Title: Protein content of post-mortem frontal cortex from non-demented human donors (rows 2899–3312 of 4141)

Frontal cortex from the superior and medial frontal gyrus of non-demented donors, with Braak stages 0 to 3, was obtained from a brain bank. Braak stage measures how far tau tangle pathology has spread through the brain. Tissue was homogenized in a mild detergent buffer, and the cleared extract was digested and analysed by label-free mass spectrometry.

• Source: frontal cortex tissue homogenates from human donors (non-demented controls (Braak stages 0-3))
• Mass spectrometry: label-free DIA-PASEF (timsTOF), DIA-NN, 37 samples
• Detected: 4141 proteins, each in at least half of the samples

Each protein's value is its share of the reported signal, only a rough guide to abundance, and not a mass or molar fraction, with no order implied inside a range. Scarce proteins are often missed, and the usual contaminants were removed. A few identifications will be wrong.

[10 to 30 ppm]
A1BG; AAMDC; AARSD1; ABCD3; ABHD6; ABRAXAS2; ACOT8; ACSBG1; ACSF2; ACSF3; ACSL1; ADCY5; ADH1B; ADHFE1; ADI1; AGPAT3; AGPAT5; AIFM3; AKAP7; ALDH16A1; ALDH18A1; AMBP; ANKFY1; ANKMY2; ANKS1B; AP3B1; APCS.
APOC2; APOH; APOOL; ARFGAP3; ARFGEF2; ARIH1; ARPC1B; ARPP19; ARSA; ART3; ASAP1; ASPSCR1; ATRN; ATXN2; AZGP1; AZU1; B2M; BABAM1; BCLAF1; BGN; BORCS5; BORCS8; BPNT2; BRCC3; BRI3BP; BRINP1; BZW1.
C1QL3; C1R; CACNA2D2; CAMSAP3; CARTPT; CAV1; CAVIN3; CBX1; CBX3; CCDC25; CCDC43; CCSAP; CD14; CD99; CDC42EP1; CDH11; CDH18; CHMP3; CLASP1; CLCC1; CLCN3; CLEC3B; CLINT1; CMC4; CNTNAP5; COL14A1; COMMD2.
COMMD4; COMMD8; COPA; COPB1; COPS7B; COQ8A; CPM; CPNE7; CPSF7; CRBN; CRIP1; CRTC1; CRYZL1; CSK; CSMD2; CTPS1; CTSA; CYSTM1; CYTH3; DDHD1; DENND10P1/DENND10; DHTKD1; DIAPH1; DIRAS2; DLGAP4; DNAJB2; DNASE2.
DOCK1; DPM1; DUSP23; DYNC1I2; EARS2; EFNB1; EFNB3; EFTUD2; EIF1AX; EIF1B; EIF2S2; EIF3D; EIF4EBP2; EMC2; ENY2; EPB41; EPHB2; EPS15; ERC1; ERLEC1; ERLIN2; EXOC6B; EXOC7; F13A1; F3; F8A1; FAM131B.
FBXO3; FCGBP; FCSK; FHIP2A; FMN2; FMOD; FNBP1; FNTB; GAB1; GAD1; GAK; GALC; GALNS; GATC; GBP1; GET1; GGA1; GLA; GLB1; GLS2; GLYR1; GNG11; GNPAT; GNS; GPCPD1; GRIA3; GRIA4.
GRID1; GRIN1; GSPT2; H1-0; HAGHL; HARS2; HAX1; HBS1L; HDAC11; HDDC3; HECTD4; HNRNPF; HNRNPLL; HSD11B1; HSD17B11; HSPA13; HTRA1; HYCC2; IDE; IDS; IGF2R; IGFBP7; IGKV2-28/IGKV2-40/IGKV2D-40/…; IGSF1; ILK; IP6K1; IQSEC1.
ISCA2; ITCH; JPT2; KATNAL1; KATNB1; KCNA3; KCNAB1; KCNC1; KCNIP4; KCNMA1; KIAA1191; KIF3A; KLK6; LAMB1; LAMB2; LARS1; LARS2; LETMD1; LNPEP; LRP1B; LRRC4B; LRRFIP1; LRRTM4; LSM14A; LSS; LYNX1; LYRM9.
LYSMD1; MARS2; MCAT; MCM7; METAP1; MICAL3; MIEF1; MLF2; MOCS2; MPP1; MPZL1; MRPL19; MRPL24; MRPL28; MRPL3; MRPL38; MRPL4; MRPS11; MRPS31; MRPS34; MTARC1; MVB12B; MYEF2; MYH16; NAAA; NACAD; NAGA.
NCSTN; NECAP2; NECTIN2; NLRX1; NOS1; NOVA1; NRDC; NT5C3A; NTPCR; NUDCD2; NUP43; NUP62; OCRL; OLFM1; OSCP1; OXLD1; PANK4; PANX1; PARP1; PARVA; PCYOX1L; PDGFRB; PDLIM3; PDPK1; PDPR; PICK1; PIGR.
PIGS; PIGT; PKP4; PLCB3; PLCL2; PLEKHA6; PLSCR1; PLSCR4; PLXNC1; POMGNT2; POMK; PPBP; PPP2R2D; PREB; PRPF4; PRPS2; PRRC1; PRTN3; PRUNE2; PSMB9; PTPN9; PUM1; PYGL; RAB13; RAB22A; RABGAP1L; RABGEF1.
RABGGTB; RALB; RAMAC; RANBP6; RAPGEF2; RASA1; RETREG2; RFTN1; RHEB; RIMS3; RNF141; ROCK1; RPAP1; RPIA; RPL14; RPL19; RPL27A; RPL30; RPL32; RPS18; S100A11; S100A6; S1PR1; SAFB; SART3; SCFD1; SCN4B.
SCYL1; SCYL2; SEC11A; SEC23B; SEC23IP; SEC24C; SEMA7A; SERBP1; SERINC3; SERPINF1; SERPINI1; SETD7; SF3A2; SF3B1; SGSM1; SHANK3; SHFL; SLC11A2; SLC22A17; SLC25A36; SLC25A42; SLC25A44; SLC39A6; SLC4A7; SLITRK5; SMDT1; SNRPA1.
SNRPE; SNX9; SRC; STARD10; STK38L; STRN3; STS; STX8; SUSD5; SYPL1; SYT11; TAC3; TAPT1; TBC1D13; TBC1D15; TECPR1; TENM4; TIMM21; TM9SF2; TM9SF4; TMED2; TMEM120A; TMEM160; TMEM68; TMEM70; TOMM5; TOR1A.
TRIM28; TRIM32; TSTD1; TTC39C; TTL; TXNDC9; TYMP; UAP1; UBE2F; UBE2R2; UBE4B; UBR1; UBXN6; UBXN7; UGDH; UPF2; UQCC1; USP32; USP46; VIPAS39; VKORC1L1; VPS25; VPS26C; VPS50; VPS52; VPS53; VTI1B.
WDR20; WDR47; WDR54; WIPF3; WNK1; YARS2; YTHDF3; ZPR1; ZZEF1.